# SPAC227.14 – Putative uridine kinase C227.14 in Schizosaccharomyces pombe

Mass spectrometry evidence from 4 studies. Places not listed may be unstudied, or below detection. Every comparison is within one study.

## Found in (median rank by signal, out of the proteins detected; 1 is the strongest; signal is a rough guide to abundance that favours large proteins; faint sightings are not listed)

* cultured cells; no. 1600 of 3000 (2 studies, 1300 to 2000)

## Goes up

* phosphate-free medium for 4 h vs before starvation — Schizosaccharomyces pombe whole-cell lysates — 1.3×
* phosphate-free medium for 8 h vs before starvation — Schizosaccharomyces pombe whole-cell lysates — 1.5×
* phosphate-free medium for 12 h vs before starvation — Schizosaccharomyces pombe whole-cell lysates — 1.5×
* phosphate-free medium for 24 h vs before starvation — Schizosaccharomyces pombe whole-cell lysates — 1.5×
* phosphate starvation for 12 h vs phosphate-replete medium — culture medium of Schizosaccharomyces pombe cells grown in defined synthetic medium for 12 h — 3.5× (n=3)